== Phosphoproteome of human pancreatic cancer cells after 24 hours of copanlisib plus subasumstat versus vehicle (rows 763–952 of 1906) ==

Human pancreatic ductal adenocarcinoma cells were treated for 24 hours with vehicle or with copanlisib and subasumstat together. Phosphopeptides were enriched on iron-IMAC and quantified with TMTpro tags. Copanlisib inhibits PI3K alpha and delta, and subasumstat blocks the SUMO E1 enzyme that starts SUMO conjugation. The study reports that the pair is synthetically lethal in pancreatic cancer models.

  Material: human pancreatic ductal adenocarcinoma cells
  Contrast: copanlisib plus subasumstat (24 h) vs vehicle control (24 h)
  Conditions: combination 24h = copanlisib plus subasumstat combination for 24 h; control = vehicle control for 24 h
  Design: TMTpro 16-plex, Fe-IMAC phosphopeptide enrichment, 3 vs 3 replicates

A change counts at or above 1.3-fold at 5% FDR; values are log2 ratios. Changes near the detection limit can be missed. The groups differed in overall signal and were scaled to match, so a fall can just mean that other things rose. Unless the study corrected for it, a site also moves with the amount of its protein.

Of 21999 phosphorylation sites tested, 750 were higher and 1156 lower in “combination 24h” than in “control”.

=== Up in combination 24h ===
TP53BP1 S265 (TP53-binding protein 1) [Q12888]: +0.9, 3/3 agree, q=0.02; BCL7C S122 (B-cell CLL/lymphoma 7 protein family member C) [Q8WUZ0]: +0.9, 3/3 agree, q=0.03; PARN T631 (Poly(A)-specific ribonuclease PARN) [O95453]: +0.9, 3/3 agree, q=0.03; SPRY2 S118 (Protein sprouty homolog 2) [O43597]: +0.9, 3/3 agree, q=0.05; FASTKD2 S160 (FAST kinase domain-containing protein 2, mitochondrial) [Q9NYY8]: +0.9, 2/2 agree, q=0.04; NQO1 S82 (NAD(P)H dehydrogenase [quinone] 1) [P15559]: +0.9, 3/3 agree, q=0.02; IGF2R S2346 (Cation-independent mannose-6-phosphate receptor) [P11717]: +0.9, 3/3 agree, q=0.02; PIK3R4 S865 (Phosphoinositide 3-kinase regulatory subunit 4) [Q99570]: +0.9, 3/3 agree, q=0.02; RB1CC1 S624 (RB1-inducible coiled-coil protein 1) [Q8TDY2]: +0.9, 3/3 agree, q=0.03; APRT S15 (Adenine phosphoribosyltransferase) [P07741]: +0.9, 3/3 agree, q=0.02; RPL13 S52 (Large ribosomal subunit protein eL13) [P26373]: +0.9, 3/3 agree, q=0.02; HDGFL3 S180 (Hepatoma-derived growth factor-related protein 3) [Q9Y3E1]: +0.9, 3/3 agree, q=0.03; RIF1 S1431 (Telomere-associated protein RIF1) [Q5UIP0]: +0.9, 3/3 agree, q=0.02; PBRM1 S1453 (Protein polybromo-1) [Q86U86]: +0.9, 3/3 agree, q=0.02; ZCCHC8 T479 (Zinc finger CCHC domain-containing protein 8) [Q6NZY4]: +0.9, 3/3 agree, q=0.04; TUBB4B S339 (Tubulin beta-4B chain) [P68371]: +0.9, 3/3 agree, q=0.04; HNRNPH3 S298 (Heterogeneous nuclear ribonucleoprotein H3) [P31942]: +0.9, 3/3 agree, q=0.02; IRF2BP1 S186 (Interferon regulatory factor 2-binding protein 1) [Q8IU81]: +0.9, 3/3 agree, q=0.02; TP53BP1 S294 (TP53-binding protein 1) [Q12888]: +0.9, 3/3 agree, q=0.03; GTSE1 S454 (G2 and S phase-expressed protein 1) [Q9NYZ3]: +0.9, 3/3 agree, q=0.02.
ABCC2 S283 (ATP-binding cassette sub-family C member 2) [Q92887]: +0.9, 3/3 agree, q=0.03; MED13 S1033 (Mediator of RNA polymerase II transcription subunit 13) [Q9UHV7]: +0.9, 3/3 agree, q=0.02; SCG2 S556 (Secretogranin-2) [P13521]: +0.9, 3/3 agree, q=0.02; SYNCRIP T348 (Heterogeneous nuclear ribonucleoprotein Q) [O60506]: +0.9, 3/3 agree, q=0.02; ARMCX3 S67 (Armadillo repeat-containing X-linked protein 3) [Q9UH62]: +0.9, 3/3 agree, q=0.02; WDR11 T219 (WD repeat-containing protein 11) [Q9BZH6]: +0.9, 3/3 agree, q=0.02; KRT18 S47 (Keratin, type I cytoskeletal 18) [P05783]: +0.9, 2/2 agree, q=0.04; TGOLN2 S70 (Trans-Golgi network integral membrane protein 2) [O43493]: +0.9, 3/3 agree, q=0.03; GNL3L T333 (Guanine nucleotide-binding protein-like 3-like protein) [Q9NVN8]: +0.9, 3/3 agree, q=0.02; SPAG9 S1188 (C-Jun-amino-terminal kinase-interacting protein 4) [O60271]: +0.9, 3/3 agree, q=0.02; DUT S88 (Deoxyuridine 5'-triphosphate nucleotidohydrolase, mitochondrial) [P33316]: +0.9, 3/3 agree, q=0.03; KMT2A T3028 (Histone-lysine N-methyltransferase 2A) [Q03164]: +0.9, 3/3 agree, q=0.05; KAT6B T1275 (Histone acetyltransferase KAT6B) [Q8WYB5]: +0.9, 3/3 agree, q=0.02; PLEKHM3 S152 (Pleckstrin homology domain-containing family M member 3) [Q6ZWE6]: +0.9, 3/3 agree, q=0.03; NUP98 T1070 (Nuclear pore complex protein Nup98-Nup96) [P52948]: +0.9, 3/3 agree, q=0.03; MED13 S749 (Mediator of RNA polymerase II transcription subunit 13) [Q9UHV7]: +0.9, 3/3 agree, q=0.02; MSANTD4 S106 (Myb/SANT-like DNA-binding domain-containing protein 4) [Q8NCY6]: +0.9, 2/2 agree, q=0.05; CLASP2 S360 (CLIP-associating protein 2) [O75122]: +0.9, 3/3 agree, q=0.03; SNX19 S699 (Sorting nexin-19) [Q92543]: +0.9, 3/3 agree, q=0.03; IGF2BP3 S248 (Insulin-like growth factor 2 mRNA-binding protein 3) [O00425]: +0.9, 3/3 agree, q=0.03.
ZBTB38 S309 (Zinc finger and BTB domain-containing protein 38) [Q8NAP3]: +0.9, 3/3 agree, q=0.02; ASPH S29 (Aspartyl/asparaginyl beta-hydroxylase) [Q12797]: +0.9, 3/3 agree, q=0.02; MTX1 S87 (Metaxin-1) [Q13505]: +0.9, 3/3 agree, q=0.03; NUP35 T265 (Nucleoporin NUP35) [Q8NFH5]: +0.9, 3/3 agree, q=0.02; HP1BP3 S110 (Heterochromatin protein 1-binding protein 3) [Q5SSJ5]: +0.9, 3/3 agree, q=0.05; TP53BP1 S1002 (TP53-binding protein 1) [Q12888]: +0.9, 3/3 agree, q=0.04; ZBTB38 S243 (Zinc finger and BTB domain-containing protein 38) [Q8NAP3]: +0.9, 3/3 agree, q=0.03; KRT8 S274 (Keratin, type II cytoskeletal 8) [P05787]: +0.9, 3/3 agree, q=0.05; TP53BP1 S1067 (TP53-binding protein 1) [Q12888]: +0.9, 3/3 agree, q=0.02; STMN3 S53 (Stathmin-3) [Q9NZ72]: +0.9, 3/3 agree, q=0.02; BABAM1 S8 (BRISC and BRCA1-A complex member 1) [Q9NWV8]: +0.9, 3/3 agree, q=0.03; CEP55 S225 (Centrosomal protein of 55 kDa) [Q53EZ4]: +0.9, 3/3 agree, q=0.04; NOL9 S487 (Polynucleotide 5'-hydroxyl-kinase NOL9) [Q5SY16]: +0.9, 3/3 agree, q=0.04; RSF1 S1359 (Remodeling and spacing factor 1) [Q96T23]: +0.8, 3/3 agree, q=0.02; UFL1 S431 (E3 UFM1-protein ligase 1) [O94874]: +0.8, 3/3 agree, q=0.04; NSUN2 T276 (RNA cytosine C(5)-methyltransferase NSUN2) [Q08J23]: +0.8, 3/3 agree, q=0.02; MEF2D S106 (Myocyte-specific enhancer factor 2D) [Q14814]: +0.8, 3/3 agree, q=0.03; EMSY S1213 (BRCA2-interacting transcriptional repressor EMSY) [Q7Z589]: +0.8, 3/3 agree, q=0.02; CD274 S283 (Programmed cell death 1 ligand 1) [Q9NZQ7]: +0.8, 3/3 agree, q=0.04; RNF182 S80 (E3 ubiquitin-protein ligase RNF182) [Q8N6D2]: +0.8, 3/3 agree, q=0.03.
STAT1 S532 (Signal transducer and activator of transcription 1-alpha/beta) [P42224]: +0.8, 3/3 agree, q=0.03; ZSWIM8 S48 (Zinc finger SWIM domain-containing protein 8) [A7E2V4]: +0.8, 3/3 agree, q=0.04; SLC26A11 S4 (Sodium-independent sulfate anion transporter) [Q86WA9]: +0.8, 3/3 agree, q=0.03; SYTL4 S11 (Synaptotagmin-like protein 4) [Q96C24]: +0.8, 3/3 agree, q=0.04; KDM5A S1327 (Lysine-specific demethylase 5A) [P29375]: +0.8, 3/3 agree, q=0.02; ZMYND8 S28 and/or S29 and/or S33 (MYND-type zinc finger-containing chromatin reader ZMYND8) [Q9ULU4]: +0.8, 3/3 agree, q=0.02; LMNA S212 (Prelamin-A/C) [P02545]: +0.8, 3/3 agree, q=0.03; ZMYM3 S1049 (Zinc finger MYM-type protein 3) [Q14202]: +0.8, 3/3 agree, q=0.02; ZNF655 S285 (Zinc finger protein 655) [Q8N720]: +0.8, 3/3 agree, q=0.02; KAT14 S416 (Cysteine-rich protein 2-binding protein) [Q9H8E8]: +0.8, 3/3 agree, q=0.02; LMO7 S1423 (LIM domain only protein 7) [Q8WWI1]: +0.8, 3/3 agree, q=0.04; CHD2 S130 (Chromodomain-helicase-DNA-binding protein 2) [O14647]: +0.8, 3/3 agree, q=0.02; NONO S209 (Non-POU domain-containing octamer-binding protein) [Q15233]: +0.8, 3/3 agree, q=0.02; CBFA2T2 S264 (Protein CBFA2T2) [O43439]: +0.8, 3/3 agree, q=0.04; PML S560 and/or S561 and/or S562 (Protein PML) [P29590]: +0.8, 3/3 agree, q=0.04; PAK2 S55 (Serine/threonine-protein kinase PAK 2) [Q13177]: +0.8, 3/3 agree, q=0.04; APBB2 S409 and/or S412 (Amyloid beta precursor protein binding family B member 2) [Q92870]: +0.8, 3/3 agree, q=0.04; OCIAD1 S209 (OCIA domain-containing protein 1) [Q9NX40]: +0.8, 3/3 agree, q=0.02; CHEK2 S379 (Serine/threonine-protein kinase Chk2) [O96017]: +0.8, 3/3 agree, q=0.05; FOXK1 S431 (Forkhead box protein K1) [P85037]: +0.8, 3/3 agree, q=0.03.
RANBP2 S2242 (E3 SUMO-protein ligase RanBP2) [P49792]: +0.8, 3/3 agree, q=0.02; FNIP1 S96 (Folliculin-interacting protein 1) [Q8TF40]: +0.8, 3/3 agree, q=0.04; PCF11 S1520 (Pre-mRNA cleavage complex 2 protein Pcf11) [O94913]: +0.8, 3/3 agree, q=0.03; CLASP1 S594 (CLIP-associating protein 1) [Q7Z460]: +0.8, 3/3 agree, q=0.03; NUP153 S320 (Nuclear pore complex protein Nup153) [P49790]: +0.8, 3/3 agree, q=0.02; NUMA1 S1225 (Nuclear mitotic apparatus protein 1) [Q14980]: +0.8, 3/3 agree, q=0.02; TMCO1 S239 (Calcium load-activated calcium channel) [Q9UM00]: +0.8, 3/3 agree, q=0.02; FLNA T48 (Filamin-A) [P21333]: +0.8, 3/3 agree, q=0.02; NUP153 S330 (Nuclear pore complex protein Nup153) [P49790]: +0.8, 3/3 agree, q=0.03; ZC3H13 S873 (Zinc finger CCCH domain-containing protein 13) [Q5T200]: +0.8, 3/3 agree, q=0.03; TRPM7 S1851 (Transient receptor potential cation channel subfamily M member 7) [Q96QT4]: +0.8, 3/3 agree, q=0.04; HNRNPM S633 (Heterogeneous nuclear ribonucleoprotein M) [P52272]: +0.8, 3/3 agree, q=0.02; GLUD1 S79 (Glutamate dehydrogenase 1, mitochondrial) [P00367]: +0.8, 3/3 agree, q=0.04; INTS10 S388 (Integrator complex subunit 10) [Q9NVR2]: +0.8, 3/3 agree, q=0.05; LARP7 S254 (La-related protein 7) [Q4G0J3]: +0.8, 3/3 agree, q=0.05.

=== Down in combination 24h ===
RUBCN S266 (Run domain Beclin-1-interacting and cysteine-rich domain-containing protein) [Q92622]: -1.1, 3/3 agree, q=0.02; PRRC2B S168 (Protein PRRC2B) [Q5JSZ5]: -1.1, 3/3 agree, q=0.01; CHAMP1 S572 (Chromosome alignment-maintaining phosphoprotein 1) [Q96JM3]: -1.1, 3/3 agree, q=0.03; PHF20 S248 (PHD finger protein 20) [Q9BVI0]: -1.1, 3/3 agree, q=0.02; C15orf39 S586 (Uncharacterized protein C15orf39) [Q6ZRI6]: -1.1, 3/3 agree, q=0.01; RAI1 S1492 (Retinoic acid-induced protein 1) [Q7Z5J4]: -1.1, 3/3 agree, q=0.02; FAM208B S541 (Protein FAM208B) [A0A2R8YH03]: -1.1, 3/3 agree, q=0.02; EXO1 S744 (Exonuclease 1) [Q9UQ84]: -1.1, 2/2 agree, q=0.03; ORC1 T230 (Origin recognition complex subunit 1) [Q13415]: -1.1, 3/3 agree, q=0.03; RSL1D1 T415 (Ribosomal L1 domain-containing protein 1) [O76021]: -1.1, 3/3 agree, q=0.02; RANBP2 T1992 (E3 SUMO-protein ligase RanBP2) [P49792]: -1.1, 3/3 agree, q=0.04; NDE1 S282 (Nuclear distribution protein nudE homolog 1) [Q9NXR1]: -1.1, 3/3 agree, q=0.05.
KMT2A S2955 (Histone-lysine N-methyltransferase 2A) [Q03164]: -1.1, 3/3 agree, q=0.02; NSD1 S1243 (Histone-lysine N-methyltransferase, H3 lysine-36 specific) [Q96L73]: -1.1, 3/3 agree, q=0.01; MYBBP1A S1241 (Myb-binding protein 1A) [Q9BQG0]: -1.1, 3/3 agree, q=0.01; BLM T337 (Bloom syndrome protein) [P54132]: -1.1, 2/2 agree, q=0.03; MYBL2 T424 (Myb-related protein B) [P10244]: -1.1, 2/2 agree, q=0.05; SLF2 S444 (SMC5-SMC6 complex localization factor protein 2) [Q8IX21]: -1.1, 3/3 agree, q=0.01; STX7 S131 (Syntaxin-7) [O15400]: -1.1, 3/3 agree, q=0.02; MKI67 T2212 (Proliferation marker protein Ki-67) [P46013]: -1.1, 3/3 agree, q=0.02; LIG1 S51 (DNA ligase 1) [P18858]: -1.1, 3/3 agree, q=0.02; MRE11 S676 (Double-strand break repair protein MRE11) [P49959]: -1.1, 2/2 agree, q=0.04; KIF20B S1573 (Kinesin-like protein KIF20B) [Q96Q89]: -1.1, 3/3 agree, q=0.02; KAT7 T85 (Histone acetyltransferase KAT7) [O95251]: -1.1, 3/3 agree, q=0.02.
MYC S77 (Myc proto-oncogene protein) [P01106]: -1.1, 3/3 agree, q=0.02; SREBF2 S117 (Sterol regulatory element-binding protein 2) [Q12772]: -1.1, 3/3 agree, q=0.01; LEMD3 S327 (Inner nuclear membrane protein Man1) [Q9Y2U8]: -1.1, 3/3 agree, q=0.02; CDCA2 S710 (Cell division cycle-associated protein 2) [Q69YH5]: -1.1, 3/3 agree, q=0.02; NOC2L S49 (Nucleolar complex protein 2 homolog) [Q9Y3T9]: -1.1, 3/3 agree, q=0.03; JARID2 T209 (Protein Jumonji) [Q92833]: -1.1, 3/3 agree, q=0.02; AKAP11 T981 (A-kinase anchor protein 11) [Q9UKA4]: -1.1, 3/3 agree, q=0.02; FANCM S1437 (Fanconi anemia group M protein) [Q8IYD8]: -1.1, 3/3 agree, q=0.04; RRBP1 S978 (Ribosome-binding protein 1) [Q9P2E9]: -1.1, 3/3 agree, q=0.02; SLF2 S43 (SMC5-SMC6 complex localization factor protein 2) [Q8IX21]: -1.1, 3/3 agree, q=0.04; RNF169 S542 (E3 ubiquitin-protein ligase RNF169) [Q8NCN4]: -1.1, 3/3 agree, q=0.02; KNOP1 S111 (Lysine-rich nucleolar protein 1) [Q1ED39]: -1.1, 3/3 agree, q=0.02.
CDK1 Y19 (Cyclin-dependent kinase 1) [P06493]: -1.1, 3/3 agree, q=0.02; NCAPH S28 (Condensin complex subunit 2) [Q15003]: -1.1, 3/3 agree, q=0.02; MYBL1 T541 (Myb-related protein A) [P10243]: -1.1, 2/2 agree, q=0.04; ATAD2 T1152 (ATPase family AAA domain-containing protein 2) [Q6PL18]: -1.1, 3/3 agree, q=0.03; TFDP1 S23 (Transcription factor Dp-1) [Q14186]: -1.1, 3/3 agree, q=0.01; MTA1 S576 (Metastasis-associated protein MTA1) [Q13330]: -1.1, 3/3 agree, q=0.02; PIK3C2A S108 (Phosphatidylinositol 4-phosphate 3-kinase C2 domain-containing subunit alpha) [O00443]: -1.1, 3/3 agree, q=0.02; DNAJC2 S47 (DnaJ homolog subfamily C member 2) [Q99543]: -1.1, 3/3 agree, q=0.01; TRIM24 S687 (Transcription intermediary factor 1-alpha) [O15164]: -1.1, 3/3 agree, q=0.05; MAML1 S261 (Mastermind-like protein 1) [Q92585]: -1.1, 3/3 agree, q=0.02; CLSPN T69 (Claspin) [Q9HAW4]: -1.1, 3/3 agree, q=0.02; KIF4A S1126 (Chromosome-associated kinesin KIF4A) [O95239]: -1.1, 3/3 agree, q=0.01.
SRFBP1 S203 (Serum response factor-binding protein 1) [Q8NEF9]: -1.1, 3/3 agree, q=0.02; GPRIN1 S389 (G protein-regulated inducer of neurite outgrowth 1) [Q7Z2K8]: -1.1, 3/3 agree, q=0.04; WIZ S1106 (WIZ zinc finger) [O95785]: -1.1, 3/3 agree, q=0.02; USP33 S439 (Ubiquitin carboxyl-terminal hydrolase 33) [Q8TEY7]: -1.1, 3/3 agree, q=0.02; EFR3A S222 (Protein EFR3 homolog A) [Q14156]: -1.1, 3/3 agree, q=0.01; SPIN1 S124 (Spindlin-1) [Q9Y657]: -1.1, 3/3 agree, q=0.02; SSR1 S247 (Translocon-associated protein subunit alpha) [P43307]: -1.1, 3/3 agree, q=0.01; CDCA3 S44 (Cell division cycle-associated protein 3) [Q99618]: -1.1, 3/3 agree, q=0.01; PALS1 S25 (Protein PALS1) [Q8N3R9]: -1.1, 2/2 agree, q=0.03; BRCA1 S1174 (Breast cancer type 1 susceptibility protein) [P38398]: -1.1, 3/3 agree, q=0.02; COIL T303 (Coilin) [P38432]: -1.1, 3/3 agree, q=0.04; CENPE S2639 (Centromere-associated protein E) [Q02224]: -1.1, 3/3 agree, q=0.02.
EPOP S15 (Elongin BC and Polycomb repressive complex 2-associated protein) [A6NHQ4]: -1.1, 3/3 agree, q=0.02; KIDINS220 S1633 (Kinase D-interacting substrate of 220 kDa) [Q9ULH0]: -1.1, 3/3 agree, q=0.03; ZMYND8 S1124 (MYND-type zinc finger-containing chromatin reader ZMYND8) [Q9ULU4]: -1.1, 3/3 agree, q=0.02; RSL1D1 T423 (Ribosomal L1 domain-containing protein 1) [O76021]: -1.1, 3/3 agree, q=0.03; ATAD2B S1338 (ATPase family AAA domain-containing protein 2B) [Q9ULI0]: -1.1, 3/3 agree, q=0.04; MARCKSL1 S41 (MARCKS-related protein) [P49006]: -1.1, 3/3 agree, q=0.02; TMEM209 S228 (Transmembrane protein 209) [Q96SK2]: -1.1, 3/3 agree, q=0.02; CDC42EP4 S140 (Cdc42 effector protein 4) [Q9H3Q1]: -1.1, 3/3 agree, q=0.02; ZNF217 S570 (Zinc finger protein 217) [O75362]: -1.1, 3/3 agree, q=0.01; PATL1 T194 (Protein PAT1 homolog 1) [Q86TB9]: -1.1, 3/3 agree, q=0.01; AMFR S516 (E3 ubiquitin-protein ligase AMFR) [Q9UKV5]: -1.1, 3/3 agree, q=0.01; NIFK T223 (MKI67 FHA domain-interacting nucleolar phosphoprotein) [Q9BYG3]: -1.1, 3/3 agree, q=0.02.
RPL17 S5 (60S ribosomal protein L17) [P18621]: -1.1, 3/3 agree, q=0.01; TACC1 S94 (Transforming acidic coiled-coil-containing protein 1) [O75410]: -1.1, 3/3 agree, q=0.02; TP53BP1 S1678 (TP53-binding protein 1) [Q12888]: -1.1, 3/3 agree, q=0.01; DDX21 S65 (Nucleolar RNA helicase 2) [Q9NR30]: -1.1, 3/3 agree, q=0.03; ZC3H11A T321 (Zinc finger CCCH domain-containing protein 11A) [O75152]: -1.1, 3/3 agree, q=0.02; PPRC1 S1063 (Peroxisome proliferator-activated receptor gamma coactivator-related protein 1) [Q5VV67]: -1.1, 3/3 agree, q=0.04; MDC1 S1399 (Mediator of DNA damage checkpoint protein 1) [Q14676]: -1.1, 3/3 agree, q=0.01; NSD2 S1214 (Histone-lysine N-methyltransferase NSD2) [O96028]: -1.1, 3/3 agree, q=0.03; DNTTIP2 T433 (Deoxynucleotidyltransferase terminal-interacting protein 2) [Q5QJE6]: -1.1, 3/3 agree, q=0.02; NCAPD3 S1384 (Condensin-2 complex subunit D3) [P42695]: -1.1, 3/3 agree, q=0.01; WASHC2A S802 (WASH complex subunit 2A) [Q641Q2]: -1.1, 2/2 agree, q=0.03; ATXN2L S306 (Ataxin-2-like protein) [Q8WWM7]: -1.1, 3/3 agree, q=0.04.
CEP170B S518 (Centrosomal protein of 170 kDa protein B) [Q9Y4F5]: -1.1, 3/3 agree, q=0.02; NUMA1 S1834 (Nuclear mitotic apparatus protein 1) [Q14980]: -1.1, 3/3 agree, q=0.04; UTP3 S150 (Something about silencing protein 10) [Q9NQZ2]: -1.1, 3/3 agree, q=0.01; ASXL2 S562 (Putative Polycomb group protein ASXL2) [Q76L83]: -1.1, 3/3 agree, q=0.03; ATAD2B S318 (ATPase family AAA domain-containing protein 2B) [Q9ULI0]: -1.1, 3/3 agree, q=0.02; MRPS15 S244 (Small ribosomal subunit protein uS15m) [P82914]: -1.1, 3/3 agree, q=0.02; DOT1L S297 (Histone-lysine N-methyltransferase, H3 lysine-79 specific) [Q8TEK3]: -1.1, 3/3 agree, q=0.03; MAGI3 S659 (Membrane-associated guanylate kinase, WW and PDZ domain-containing protein 3) [Q5TCQ9]: -1.1, 3/3 agree, q=0.01; MKI67 T543 (Proliferation marker protein Ki-67) [P46013]: -1.1, 3/3 agree, q=0.04; OFD1 S686 (Centriole and centriolar satellite protein OFD1) [O75665]: -1.1, 3/3 agree, q=0.02; ELOVL5 S283 (Very long chain fatty acid elongase 5) [Q9NYP7]: -1.1, 2/2 agree, q=0.02.